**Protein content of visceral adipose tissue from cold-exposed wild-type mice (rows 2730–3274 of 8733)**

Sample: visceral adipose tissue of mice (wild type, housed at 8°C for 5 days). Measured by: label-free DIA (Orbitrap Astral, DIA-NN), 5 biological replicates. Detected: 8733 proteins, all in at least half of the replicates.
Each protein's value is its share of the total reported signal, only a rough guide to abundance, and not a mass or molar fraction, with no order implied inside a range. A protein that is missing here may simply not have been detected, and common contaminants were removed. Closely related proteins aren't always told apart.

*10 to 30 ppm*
  Aaas, Aladin
  Aarsd1, Alanyl-tRNA editing protein Aarsd1
  Abca9, ATP-binding cassette sub-family A member 9
  Abcb1a, ATP-dependent translocase ABCB1
  Abcd1, ATP-binding cassette sub-family D member 1
  Abcf2, ATP-binding cassette sub-family F member 2
  Abhd6, Monoacylglycerol lipase ABHD6
  Acsf3, Malonate--CoA ligase ACSF3, mitochondrial
  Actr10, Actin-related protein 10
  Adam9, Disintegrin and metalloproteinase domain-containing protein 9
  Adap2, Arf-GAP with dual PH domain-containing protein 2
  Adcy7, Adenylate cyclase type 7
  Adgre5, Adhesion G protein-coupled receptor E5
  Ado, 2-aminoethanethiol dioxygenase
  Adprs, ADP-ribosylhydrolase ARH3
  Adrb3, Beta-3 adrenergic receptor
  Agfg1, Arf-GAP domain and FG repeat-containing protein 1
  Agt, Angiotensinogen
  Aldh16a1, Aldehyde dehydrogenase family 16 member A1
  Alox15, Polyunsaturated fatty acid lipoxygenase ALOX15
  Amy2a5, Pancreatic alpha-amylase 2a5
  Ankrd44, Serine/threonine-protein phosphatase 6 regulatory ankyrin repeat subunit B
  Antxr2, Anthrax toxin receptor 2
  Ap5z1, AP-5 complex subunit zeta-1
  Apbb1ip, Amyloid beta A4 precursor protein-binding family B member 1-interacting protein
  Apoc1, Apolipoprotein C-I
  Apom, Apolipoprotein M
  Aqr, RNA helicase aquarius
  Araf, Serine/threonine-protein kinase A-Raf
  Arap1, Arf-GAP with Rho-GAP domain, ANK repeat and PH domain-containing protein 1
  Arfgap1, ADP-ribosylation factor GTPase-activating protein 1
  Arfip1, Arfaptin-1
  Arhgap18, Rho GTPase-activating protein 18
  Arhgap5, Rho GTPase-activating protein 5
  Arhgef2, Rho guanine nucleotide exchange factor 2
  Arhgef6, Rho guanine nucleotide exchange factor 6
  Arhgef7, Rho guanine nucleotide exchange factor 7
  Armcx2, Armadillo repeat-containing X-linked protein 2
  Armh3, Armadillo-like helical domain-containing protein 3
  Arpc5l, Actin-related protein 2/3 complex subunit 5-like protein
  Arpin, Arpin
  As3mt, Arsenite methyltransferase
  Ascc1, Activating signal cointegrator 1 complex subunit 1
  Ate1, Arginyl-tRNA--protein transferase 1
  Atg3, Ubiquitin-like-conjugating enzyme ATG3
  Atp1b1, Sodium/potassium-transporting ATPase subunit beta-1
  Atp9a, Probable phospholipid-transporting ATPase IIA
  Bag5, BAG family molecular chaperone regulator 5
  Bak1, Bcl-2 homologous antagonist/killer
  Banf1, Barrier-to-autointegration factor
  Bax, Apoptosis regulator BAX
  Bcat1, Branched-chain-amino-acid aminotransferase, cytosolic
  Bclaf1, Bcl-2-associated transcription factor 1
  Bin2, Bridging integrator 2
  Birc6, Dual E2 ubiquitin-conjugating enzyme/E3 ubiquitin-protein ligase BIRC6
  Bles03, UPF0696 protein C11orf68 homolog
  Bnip1, Vesicle transport protein SEC20
  Brox, BRO1 domain-containing protein BROX
  C1qbp, Complement component 1 Q subcomponent-binding protein, mitochondrial
  C2cd2l, Phospholipid transfer protein C2CD2L
  Cachd1, VWFA and cache domain-containing protein 1
  Cad, Multifunctional protein CAD
  Camlg, Guided entry of tail-anchored proteins factor CAMLG
  Caskin2, Caskin-2
  Casp6, Caspase-6
  Ccdc22, Coiled-coil domain-containing protein 22
  Ccdc51, Mitochondrial potassium channel
  Ccdc93, Coiled-coil domain-containing protein 93
  Cd180, CD180 antigen
  Cd74, H-2 class II histocompatibility antigen gamma chain
  Cdc42ep1, Cdc42 effector protein 1
  Cdc73, Parafibromin
  Cdk11b, Cyclin-dependent kinase 11B
  Chkb, Choline/ethanolamine kinase
  Clec16a, Protein CLEC16A
  Clip2, CAP-Gly domain-containing linker protein 2
  Clptm1, Putative lipid scramblase CLPTM1
  Cnot10, CCR4-NOT transcription complex subunit 10
  Cnot3, CCR4-NOT transcription complex subunit 3
  Cog8, Conserved oligomeric Golgi complex subunit 8
  Col6a6, Collagen alpha-6(VI) chain
  Commd5, COMM domain-containing protein 5
  Copz2, Coatomer subunit zeta-2
  Coq3, Ubiquinone biosynthesis O-methyltransferase, mitochondrial
  Coq6, Ubiquinone biosynthesis monooxygenase COQ6, mitochondrial
  Coro2b, Coronin-2B
  Cpb2, Carboxypeptidase B2
  Cpped1, Serine/threonine-protein phosphatase CPPED1
  Creg1, Protein CREG1
  Creld2, Protein disulfide isomerase Creld2
  Crlf3, Cytokine receptor-like factor 3
  Crot, Peroxisomal carnitine O-octanoyltransferase
  Crp, C-reactive protein
  Cryab, Alpha-crystallin B chain
  Cryzl1, Quinone oxidoreductase-like protein 1
  Ctbs, Di-N-acetylchitobiase
  Ctr9, RNA polymerase-associated protein CTR9 homolog
  Cul4b, Cullin-4B
  Cutc, Copper homeostasis protein cutC homolog
  Cyfip2, Cytoplasmic FMR1-interacting protein 2
  Cyp2a12, Cytochrome P450 2A12
  Cyp2d26, Cytochrome P450 2D26
  Cyp51a1, Lanosterol 14-alpha demethylase
  Dbn1, Drebrin
  Dctn4, Dynactin subunit 4
  Ddah2, Putative hydrolase DDAH2
  Ddhd2, Triacylglycerol hydrolase DDHD2
  Ddi2, Protein DDI1 homolog 2
  Ddx19a, ATP-dependent RNA helicase DDX19A
  Decr2, Peroxisomal 2,4-dienoyl-CoA reductase [(3E)-enoyl-CoA-producing]
  Dek, Protein DEK
  Dennd10, DENN domain-containing protein 10
  Dennd1a, DENN domain-containing protein 1A
  Dennd4c, DENN domain-containing protein 4C
  Denr, Density-regulated protein
  Deptor, DEP domain-containing mTOR-interacting protein
  Dera, Deoxyribose-phosphate aldolase
  Dhtkd1, 2-oxoadipate dehydrogenase complex component E1
  Dhx32, Putative pre-mRNA-splicing factor ATP-dependent RNA helicase DHX32
  Dip2b, Disco-interacting protein 2 homolog B
  Dmac1, Distal membrane-arm assembly complex protein 1
  Dmd, Dystrophin
  Dnajb4, DnaJ homolog subfamily B member 4
  Dnajc7, DnaJ homolog subfamily C member 7
  Dnmt3a, DNA (cytosine-5)-methyltransferase 3A
  Dock10, Dedicator of cytokinesis protein 10
  Dock2, Dedicator of cytokinesis protein 2
  Dock4, Dedicator of cytokinesis protein 4
  Dock6, Dedicator of cytokinesis protein 6
  Dolpp1, Dolichyldiphosphatase 1
  Dpagt1, UDP-N-acetylglucosamine--dolichyl-phosphate N-acetylglucosaminephosphotransferase
  Dpm3, Dolichol-phosphate mannosyltransferase subunit 3
  Dpp9, Dipeptidyl peptidase 9
  Drg1, Developmentally-regulated GTP-binding protein 1
  Drg2, Developmentally-regulated GTP-binding protein 2
  Dynlrb1, Dynein light chain roadblock-type 1
  Dynlt1, Dynein light chain Tctex-type 1
  Ece1, Endothelin-converting enzyme 1
  Ecsit, Evolutionarily conserved signaling intermediate in Toll pathway, mitochondrial
  Eefsec, Selenocysteine-specific elongation factor
  Eif4g3, Eukaryotic translation initiation factor 4 gamma 3
  Elp1, Elongator complex protein 1
  Emd, Emerin
  Emilin2, EMILIN-2
  Eml3, Echinoderm microtubule-associated protein-like 3
  Endog, Endonuclease G, mitochondrial
  Engase, Cytosolic endo-beta-N-acetylglucosaminidase
  Enoph1, Enolase-phosphatase E1
  Ensa, Alpha-endosulfine
  Ep400, E1A-binding protein p400
  Ephb6, Ephrin type-B receptor 6
  Epn2, Epsin-2
  Evpl, Envoplakin
  F10, Coagulation factor X
  F13b, Coagulation factor XIII B chain
  Fam210a, Protein FAM210A
  Far1, Fatty acyl-CoA reductase 1
  Fbxo6, F-box only protein 6
  Fcgrt, IgG receptor FcRn large subunit p51
  Fcho2, F-BAR domain only protein 2
  Fen1, Flap endonuclease 1
  Fgd4, FYVE, RhoGEF and PH domain-containing protein 4
  Fhl3, Four and a half LIM domains protein 3
  Fig4, Polyphosphoinositide phosphatase
  Fip1l1, Pre-mRNA 3'-end-processing factor FIP1
  Fkbp10, Peptidyl-prolyl cis-trans isomerase FKBP10
  Flad1, FAD synthase
  Fnbp1, Formin-binding protein 1
  Fndc3b, Fibronectin type III domain-containing protein 3B
  Focad, Focadhesin
  Folr2, Folate receptor beta
  G6pc3, Glucose-6-phosphatase 3
  Gatd1, Glutamine amidotransferase-like class 1 domain-containing protein 1
  Gatm, Glycine amidinotransferase, mitochondrial
  Gbf1, Golgi-specific brefeldin A-resistance guanine nucleotide exchange factor 1
  Gbp6, Guanylate-binding protein 6
  Gcsh, Glycine cleavage system H protein, mitochondrial
  Get4, Golgi to ER traffic protein 4 homolog
  Gfer, FAD-linked sulfhydryl oxidase ALR
  Gfpt2, Glutamine--fructose-6-phosphate aminotransferase [isomerizing] 2
  Gmppa, Mannose-1-phosphate guanylyltransferase regulatory subunit alpha
  Gne, Bifunctional UDP-N-acetylglucosamine 2-epimerase/N-acetylmannosamine kinase
  Gnmt, Glycine N-methyltransferase
  Gpaa1, GPI-anchor transamidase component GPAA1
  Gramd4, GRAM domain-containing protein 4
  Grn, Progranulin
  Gtf2i, General transcription factor II-I
  Gtpbp4, GTP-binding protein 4
  Gucy1b1, Guanylate cyclase soluble subunit beta-1
  Guk1, Guanylate kinase
  H2-Eb1, H-2 class II histocompatibility antigen, I-A beta chain
  Hbs1l, HBS1-like protein
  Hcar1, Hydroxycarboxylic acid receptor 1
  Hcfc1, Host cell factor 1
  Hdgfl3, Hepatoma-derived growth factor-related protein 3
  Hectd1, E3 ubiquitin-protein ligase HECTD1
  Hmbs, Porphobilinogen deaminase
  Hmgb3, High mobility group protein B3
  Hmgn5, High mobility group nucleosome-binding domain-containing protein 5
  Hs1bp3, HCLS1-binding protein 3
  Htatsf1, 17S U2 SnRNP complex component HTATSF1
  Hycc1, Hyccin
  Icam1, Intercellular adhesion molecule 1
  Ifngr1, Interferon gamma receptor 1
  Igfals, Insulin-like growth factor-binding protein complex acid labile subunit
  Igsf8, Immunoglobulin superfamily member 8
  Iigp1, Interferon-inducible GTPase 1
  Inpp5k, Inositol polyphosphate 5-phosphatase K
  Insr, Insulin receptor
  Ints5, Integrator complex subunit 5
  Iqsec1, IQ motif and SEC7 domain-containing protein 1
  Irf3, Interferon regulatory factor 3
  Irgq, Immunity-related GTPase family Q protein
  Itgax, Integrin alpha-X
  Itpr3, Inositol 1,4,5-trisphosphate-gated calcium channel ITPR3
  Itsn1, Intersectin-1
  Jcad, Junctional cadherin 5-associated protein
  Keap1, Kelch-like ECH-associated protein 1
  Klhl9, Kelch-like protein 9
  Kpna1, Importin subunit alpha-5
  Lancl1, Glutathione S-transferase LANCL1
  Larp1, La-related protein 1
  Lgals9, Galectin-9
  Limch1, LIM and calponin homology domains-containing protein 1
  Lin7c, Protein lin-7 homolog C
  Lmcd1, LIM and cysteine-rich domains protein 1
  Lnpk, Endoplasmic reticulum junction formation protein lunapark
  Lpxn, Leupaxin
  Lrrc8a, Volume-regulated anion channel subunit LRRC8A
  Lrrfip1, Leucine-rich repeat flightless-interacting protein 1
  Lrrfip2, Leucine-rich repeat flightless-interacting protein 2
  Lsm14a, Protein LSM14 homolog A
  Lsm2, U6 snRNA-associated Sm-like protein LSm2
  Ltn1, E3 ubiquitin-protein ligase listerin
  Luc7l2, Putative RNA-binding protein Luc7-like 2
  Lyst, Lysosomal-trafficking regulator
  Lzic, Protein LZIC
  Macrod1, ADP-ribose glycohydrolase MACROD1
  Magoh/Magohb, Protein mago nashi homolog
  Maip1, m-AAA protease-interacting protein 1, mitochondrial
  Man2c1, Alpha-mannosidase 2C1
  Map2k3, Dual specificity mitogen-activated protein kinase kinase 3
  Map4k4, Mitogen-activated protein kinase kinase kinase kinase 4
  Mapkapk2, MAP kinase-activated protein kinase 2
  Mavs, Mitochondrial antiviral-signaling protein
  Mboat7, Membrane-bound acylglycerophosphatidylinositol O-acyltransferase MBOAT7
  Mcm2, DNA replication licensing factor MCM2
  Mdp1, Magnesium-dependent phosphatase 1
  Mfap3, Microfibril-associated glycoprotein 3
  Mfn1, Mitofusin-1
  Mia2, Melanoma inhibitory activity protein 2
  Mia3, Transport and Golgi organization protein 1 homolog
  Mindy1, Ubiquitin carboxyl-terminal hydrolase MINDY-1
  Mink1, Misshapen-like kinase 1
  Mmgt1, ER membrane protein complex subunit 5
  Mocs3, Adenylyltransferase and sulfurtransferase MOCS3
  Mospd1, Motile sperm domain-containing protein 1
  Mospd2, Motile sperm domain-containing protein 2
  Mov10, Putative helicase MOV-10
  Mprip, Myosin phosphatase Rho-interacting protein
  Mpv17, Mitochondrial inner membrane protein Mpv17
  Mroh1, Maestro heat-like repeat-containing protein family member 1
  Mrpl4, Large ribosomal subunit protein uL4m
  Mrpl46, Large ribosomal subunit protein mL46
  Mrps2, Small ribosomal subunit protein uS2m
  Mrps9, Small ribosomal subunit protein uS9m
  Mrrf, Ribosome-recycling factor, mitochondrial
  Mrtfb, Myocardin-related transcription factor B
  Msto1, Protein misato homolog 1
  Mta2, Metastasis-associated protein MTA2
  Mtfr1l, Mitochondrial fission regulator 1-like
  Mtmr2, Phosphatidylinositol-3,5-bisphosphate 3-phosphatase MTMR2
  Mtmr9, Myotubularin-related protein 9
  Mtx2, Metaxin-2
  Myl9, Myosin regulatory light polypeptide 9
  Mylk2, Myosin light chain kinase 2, skeletal/cardiac muscle
  Myo1f, Unconventional myosin-If
  Myo9b, Unconventional myosin-IXb
  Nadk2, NAD kinase 2, mitochondrial
  Ncf2, Neutrophil cytosol factor 2
  Ndufa1, NADH dehydrogenase [ubiquinone] 1 alpha subcomplex subunit 1
  Ndufa3, NADH dehydrogenase [ubiquinone] 1 alpha subcomplex subunit 3
  Ndufb1, NADH dehydrogenase [ubiquinone] 1 beta subcomplex subunit 1
  Nedd8, Ubiquitin-like protein NEDD8
  Nherf1, Na(+)/H(+) exchange regulatory cofactor NHE-RF1
  Nisch, Nischarin
  Nop56, Nucleolar protein 56
  Nos3, Nitric oxide synthase 3
  Nqo1, NAD(P)H dehydrogenase [quinone] 1
  Nrbf2, Nuclear receptor-binding factor 2
  Nrp1, Neuropilin-1
  Nsun2, RNA cytosine C(5)-methyltransferase NSUN2
  Nudcd1, NudC domain-containing protein 1
  Nudcd2, NudC domain-containing protein 2
  Nudt16, U8 snoRNA-decapping enzyme
  Nudt21, Cleavage and polyadenylation specificity factor subunit 5
  Nudt3, Diphosphoinositol polyphosphate phosphohydrolase 1
  Nudt4, Diphosphoinositol polyphosphate phosphohydrolase 2
  Nudt9, ADP-ribose pyrophosphatase, mitochondrial
  Ogt, UDP-N-acetylglucosamine--peptide N-acetylglucosaminyltransferase 110 kDa subunit
  Opa3, Optic atrophy 3 protein homolog
  Otc, Ornithine transcarbamylase, mitochondrial
  Oxsm, 3-oxoacyl-[acyl-carrier-protein] synthase, mitochondrial
  P01630, Ig kappa chain V-II region 7S34.1
  P01801, Ig heavy chain V-III region J606
  P01878, Ig alpha chain C region
  Pabpn1, Polyadenylate-binding protein 2
  Pald1, Paladin
  Paox, Peroxisomal N(1)-acetyl-spermine/spermidine oxidase
  Parvb, Beta-parvin
  Pcna, Proliferating cell nuclear antigen
  Pdcd2, Programmed cell death protein 2
  Pdcd5, Programmed cell death protein 5
  Pdia5, Protein disulfide-isomerase A5
  Pdk1, [Pyruvate dehydrogenase (acetyl-transferring)] kinase isozyme 1, mitochondrial
  Pdpr, Pyruvate dehydrogenase phosphatase regulatory subunit, mitochondrial
  Pea15, Astrocytic phosphoprotein PEA-15
  Peg3, Paternally-expressed gene 3 protein
  Pex11a, Peroxisomal membrane protein 11A
  Pex3, Peroxisomal biogenesis factor 3
  Pf4, Platelet factor 4
  Pfas, Phosphoribosylformylglycinamidine synthase
  Pfdn2, Prefoldin subunit 2
  Pfkfb1, 6-phosphofructo-2-kinase/fructose-2,6-bisphosphatase 1
  Pfn2, Profilin-2
  Pgam5, Serine/threonine-protein phosphatase PGAM5, mitochondrial
  Pgghg, Protein-glucosylgalactosylhydroxylysine glucosidase
  Phf11, PHD finger protein 11
  Phka2, Phosphorylase b kinase regulatory subunit alpha, liver isoform
  Pik3c3, Phosphatidylinositol 3-kinase catalytic subunit type 3
  Pik3r1, Phosphatidylinositol 3-kinase regulatory subunit alpha
  Pik3r4, Phosphoinositide 3-kinase regulatory subunit 4
  Pikfyve, 1-phosphatidylinositol 3-phosphate 5-kinase
  Pir, Pirin
  Plcb1, 1-phosphatidylinositol 4,5-bisphosphate phosphodiesterase beta-1
  Plcb3, 1-phosphatidylinositol 4,5-bisphosphate phosphodiesterase beta-3
  Pld3, 5'-3' exonuclease PLD3
  Pld4, 5'-3' exonuclease PLD4
  Plek, Pleckstrin
  Plekho2, Pleckstrin homology domain-containing family O member 2
  Plxnb2, Plexin-B2
  Pnkp, Bifunctional polynucleotide phosphatase/kinase
  Pnn, Pinin
  Pnpla8, Calcium-independent phospholipase A2-gamma
  Podn, Podocan
  Poglut1, Protein O-glucosyltransferase 1
  Polr2e, DNA-directed RNA polymerases I, II, and III subunit RPABC1
  Ppif, Peptidyl-prolyl cis-trans isomerase F, mitochondrial
  Ppih, Peptidyl-prolyl cis-trans isomerase H
  Ppm1h, Protein phosphatase 1H
  Ppp1r12c, Protein phosphatase 1 regulatory subunit 12C
  Ppp1r21, Protein phosphatase 1 regulatory subunit 21
  Ppp6r3, Serine/threonine-protein phosphatase 6 regulatory subunit 3
  Prkag2, 5'-AMP-activated protein kinase subunit gamma-2
  Prkca, Protein kinase C alpha type
  Prkcd, Protein kinase C delta type
  Prmt5, Protein arginine N-methyltransferase 5
  Prpf3, U4/U6 small nuclear ribonucleoprotein Prp3
  Prps2, Ribose-phosphate pyrophosphokinase 2
  Prpsap1, Phosphoribosyl pyrophosphate synthase-associated protein 1
  Psip1, PC4 and SFRS1-interacting protein
  Psmd9, 26S proteasome non-ATPase regulatory subunit 9
  Psmg1, Proteasome assembly chaperone 1
  Pspc1, Paraspeckle component 1
  Ptcd3, Small ribosomal subunit protein mS39
  Pten, Phosphatidylinositol 3,4,5-trisphosphate 3-phosphatase and dual-specificity protein phosphatase PTEN
  Ptp4a2, Protein tyrosine phosphatase type IVA 2
  Ptpn23, Tyrosine-protein phosphatase non-receptor type 23
  Ptpra, Receptor-type tyrosine-protein phosphatase alpha
  Pts, 6-pyruvoyl tetrahydrobiopterin synthase
  Pttg1ip, Pituitary tumor-transforming gene 1 protein-interacting protein
  Puf60, Poly(U)-binding-splicing factor PUF60
  Pycr2, Pyrroline-5-carboxylate reductase 2
  Q8VE95, UPF0598 protein C8orf82 homolog
  Rab3a, Ras-related protein Rab-3A
  Rab4b, Ras-related protein Rab-4B
  Rabggta, Geranylgeranyl transferase type-2 subunit alpha
  Rabif, Guanine nucleotide exchange factor MSS4
  Rad23a, UV excision repair protein RAD23 homolog A
  Rad50, DNA repair protein RAD50
  Ralgapa1, Ral GTPase-activating protein subunit alpha-1
  Rasgrf2, Ras-specific guanine nucleotide-releasing factor 2
  Rasgrp2, RAS guanyl-releasing protein 2
  Raver1, Ribonucleoprotein PTB-binding 1
  Rbks, Ribokinase
  Rbm14, RNA-binding protein 14
  Rbm25, RNA-binding protein 25
  Rbm8a, RNA-binding protein 8A
  Rbmx, RNA-binding motif protein, X chromosome
  Rbpms, RNA-binding protein with multiple splicing
  Rcbtb2, RCC1 and BTB domain-containing protein 2
  Rcc2, Protein RCC2
  Rela, Transcription factor p65
  Rhob, Rho-related GTP-binding protein RhoB
  Rictor, Rapamycin-insensitive companion of mTOR
  Rmc1, Regulator of MON1-CCZ1 complex
  Rnasel, 2-5A-dependent ribonuclease
  Rnf213, E3 ubiquitin-protein ligase RNF213
  Rnmt, mRNA cap guanine-N(7) methyltransferase
  Rogdi, Protein rogdi homolog
  Romo1, Reactive oxygen species modulator 1
  Rps6ka5, Ribosomal protein S6 kinase alpha-5
  Rtn4ip1, NAD(P)H oxidoreductase RTN4IP1, mitochondrial
  Runx1, Runt-related transcription factor 1
  Safb, Scaffold attachment factor B1
  Samd9l, Sterile alpha motif domain-containing protein 9-like
  Sap18, Histone deacetylase complex subunit SAP18
  Sbf1, Myotubularin-related protein 5
  Sbf2, Myotubularin-related protein 13
  Sco1, Protein SCO1 homolog, mitochondrial
  Scrib, Protein scribble homolog
  Scyl1, N-terminal kinase-like protein
  Sdf2, Stromal cell-derived factor 2
  Sdr39u1, Epimerase family protein SDR39U1
  Sec14l1, SEC14-like protein 1
  Sec16a, Protein transport protein Sec16A
  Sec24a, Protein transport protein Sec24A
  Seh1l, Nucleoporin SEH1
  Sel1l, Protein sel-1 homolog 1
  Sephs2, Selenide, water dikinase 2
  Serhl, Serine hydrolase-like protein
  Serinc1, Serine incorporator 1
  Serpina7, Thyroxine-binding globulin
  Sf3b2, Splicing factor 3B subunit 2
  Sfxn2, Sideroflexin-2
  Sfxn5, Sideroflexin-5
  Sh2b2, SH2B adapter protein 2
  Siglec1, Sialoadhesin
  Sik2, Serine/threonine-protein kinase SIK2
  Sirpa, Tyrosine-protein phosphatase non-receptor type substrate 1
  Skt, Sickle tail protein
  Slc16a10, Monocarboxylate transporter 10
  Slc25a51, Mitochondrial nicotinamide adenine dinucleotide transporter SLC25A51
  Slc27a4, Long-chain fatty acid transport protein 4
  Slc33a1, Acetyl-coenzyme A transporter 1
  Slc37a2, Glucose-6-phosphate exchanger SLC37A2
  Slc44a1, Choline transporter-like protein 1
  Smad3, Mothers against decapentaplegic homolog 3
  Smap2, Stromal membrane-associated protein 2
  Smarca4, SWI/SNF-related matrix-associated actin-dependent regulator of chromatin subfamily A member 4
  Smarca5, SWI/SNF-related matrix-associated actin-dependent regulator of chromatin subfamily A member 5
  Smchd1, Structural maintenance of chromosomes flexible hinge domain-containing protein 1
  Smg1, Serine/threonine-protein kinase SMG1
  Smu1, WD40 repeat-containing protein SMU1
  Snf8, Vacuolar-sorting protein SNF8
  Snrnp40, U5 small nuclear ribonucleoprotein 40 kDa protein
  Snrpb2, U2 small nuclear ribonucleoprotein B''
  Snrpe, Small nuclear ribonucleoprotein E
  Snu13, NHP2-like protein 1
  Sparcl1, SPARC-like protein 1
  Src, Proto-oncogene tyrosine-protein kinase Src
  Srrm2, Serine/arginine repetitive matrix protein 2
  Stab1, Stabilin-1
  Stag1, Cohesin subunit SA-1
  Stam2, Signal transducing adapter molecule 2
  Stat5b, Signal transducer and activator of transcription 5B
  Stau2, Double-stranded RNA-binding protein Staufen homolog 2
  Stk24, Serine/threonine-protein kinase 24
  Stk3, Serine/threonine-protein kinase 3
  Stk39, STE20/SPS1-related proline-alanine-rich protein kinase
  Stub1, E3 ubiquitin-protein ligase CHIP
  Stx16, Syntaxin-16
  Stx17, Syntaxin-17
  Stx18, Syntaxin-18
  Stxbp1, Syntaxin-binding protein 1
  Stxbp5, Syntaxin-binding protein 5
  Sucnr1, Succinate receptor 1
  Susd2, Sushi domain-containing protein 2
  Svil, Supervillin
  Syap1, Synapse-associated protein 1
  Synj2bp, Synaptojanin-2-binding protein
  Tacc1, Transforming acidic coiled-coil-containing protein 1
  Tbc1d13, TBC1 domain family member 13
  Tbc1d17, TBC1 domain family member 17
  Tbc1d4, TBC1 domain family member 4
  Tbl1x, F-box-like/WD repeat-containing protein TBL1X
  Tbxas1, Thromboxane-A synthase
  Tdrd7, Tudor domain-containing protein 7
  Tex264, Testis-expressed protein 264 homolog
  Tfe3, Transcription factor E3
  Tgoln1, Trans-Golgi network integral membrane protein 1
  Thoc5, THO complex subunit 5 homolog
  Tial1, Nucleolysin TIAR
  Timm13, Mitochondrial import inner membrane translocase subunit Tim13
  Timm23, Mitochondrial import inner membrane translocase subunit Tim23
  Tlnrd1, Talin rod domain-containing protein 1
  Tlr8, Toll-like receptor 8
  Tmcc3, Transmembrane and coiled-coil domain protein 3
  Tmem115, Transmembrane protein 115
  Tmem19, Transmembrane protein 19
  Tmem230, Transmembrane protein 230
  Tmem254, Transmembrane protein 254
  Tmem41a, Transmembrane protein 41A
  Tmx4, Thioredoxin-related transmembrane protein 4
  Tnpo3, Transportin-3
  Tom1, Target of Myb1 membrane trafficking protein
  Top1, DNA topoisomerase 1
  Tor1aip2, Torsin-1A-interacting protein 2
  Tpmt, Thiopurine S-methyltransferase
  Tram1, Translocating chain-associated membrane protein 1
  Trappc2l, Trafficking protein particle complex subunit 2-like protein
  Trappc9, Trafficking protein particle complex subunit 9
  Trim16, Tripartite motif-containing protein 16
  Trim21, E3 ubiquitin-protein ligase TRIM21
  Trip10, Cdc42-interacting protein 4
  Trip12, E3 ubiquitin-protein ligase TRIP12
  Trip6, Thyroid receptor-interacting protein 6
  Trmt2a, tRNA (uracil-5-)-methyltransferase homolog A
  Trpv2, Transient receptor potential cation channel subfamily V member 2
  Trub1, Pseudouridylate synthase TRUB1
  Tsc22d4, TSC22 domain family protein 4
  Txndc12, Thioredoxin domain-containing protein 12
  Ubap2l, Ubiquitin-associated protein 2-like
  Ube3a, Ubiquitin-protein ligase E3A
  Ube3c, Ubiquitin-protein ligase E3C
  Ube4a, Ubiquitin conjugation factor E4 A
  Ubl4a, Ubiquitin-like protein 4A
  Ubxn6, UBX domain-containing protein 6
  Unc45a, Protein unc-45 homolog A
  Unc93b1, Protein unc-93 homolog B1
  Uqcrh, Cytochrome b-c1 complex subunit 6, mitochondrial
  Usp15, Ubiquitin carboxyl-terminal hydrolase 15
  Usp19, Ubiquitin carboxyl-terminal hydrolase 19
  Usp24, Ubiquitin carboxyl-terminal hydrolase 24
  Usp4, Ubiquitin carboxyl-terminal hydrolase 4
  Usp7, Ubiquitin carboxyl-terminal hydrolase 7
  Vamp8, Vesicle-associated membrane protein 8
  Vbp1, Prefoldin subunit 3
  Vps16, Vacuolar protein sorting-associated protein 16 homolog
  Vps26c, Vacuolar protein sorting-associated protein 26C
  Vwa1, von Willebrand factor A domain-containing protein 1
  Washc5, WASH complex subunit 5
  Wasl, Actin nucleation-promoting factor WASL
  Wdfy1, WD repeat and FYVE domain-containing protein 1
  Wdr26, WD repeat-containing protein 26
  Wdr37, WD repeat-containing protein 37
  Wdr45b, WD repeat domain phosphoinositide-interacting protein 3
  Wdr7, WD repeat-containing protein 7
  Wdr77, Methylosome protein WDR77
  Xpo7, Exportin-7
  Xrn1, 5'-3' exoribonuclease 1
  Xrn2, 5'-3' exoribonuclease 2
  Yes1, Tyrosine-protein kinase Yes
  Ythdc1, YTH domain-containing protein 1
  Ythdf3, YTH domain-containing family protein 3